**Equol**

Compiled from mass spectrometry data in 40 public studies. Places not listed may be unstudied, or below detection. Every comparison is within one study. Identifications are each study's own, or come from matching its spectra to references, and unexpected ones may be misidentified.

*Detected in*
- feces (Mus musculus) | 17 studies
- cecum (Mus musculus) | 4 studies
- blood plasma (Mus musculus) | 2 studies
- blood serum (Mus musculus) | 2 studies
- cecal contents (Mus musculus) | 2 studies
- feces (Rattus norvegicus) | 2 studies
- feces (Ceratotherium simum simum) | 1 study
- feces (Homo sapiens) | 1 study
- stool (Homo sapiens) | 1 study
- duodenum content (Mus musculus) | 1 study
- mouse samples (Mus musculus) | 1 study
- liver (Mus musculus) | 1 study
- colon mucosa (Mus musculus) | 1 study
- stomach contents (Mus musculus) | 1 study
- distal small intestine contents (Mus musculus) | 1 study
- colon contents (Mus musculus) | 1 study
- urine (Rattus norvegicus) | 1 study
- cecum (Rattus norvegicus) | 1 study
- cecal contents (Rattus norvegicus) | 1 study
- feces (microbial community with Mus musculus) | 1 study
- feces (microbial community with Equus quagga) | 1 study

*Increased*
- liver of adult mice; intermittent fasting vs ad libitum feeding, in wild-type mice: 9.6-fold (n=4)

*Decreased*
- activated splenic naive CD8+ T cells from male C57BL/6J mice, cultured with anti-CD3, anti-CD28 and IL-2 for 24 h; G6pd knockout vs G6pd control: 1.7-fold (n=3)
- caecal contents of adult male conventional C57BL/6J mice; restraint stress (collected immediately) vs naive: 2-fold (n=7)
- luminal contents of the cecum of C57BL/6 mice; amoxicillin vs vehicle: 130-fold (n=6)
- luminal contents of the colon of C57BL/6 mice; amoxicillin vs vehicle: 190-fold (n=5)
- luminal contents of the distal small intestine of C57BL/6 mice; amoxicillin vs vehicle: 14-fold (n=6)
- luminal contents of the mid small intestine of C57BL/6 mice; amoxicillin vs vehicle: 6.7-fold (n=6)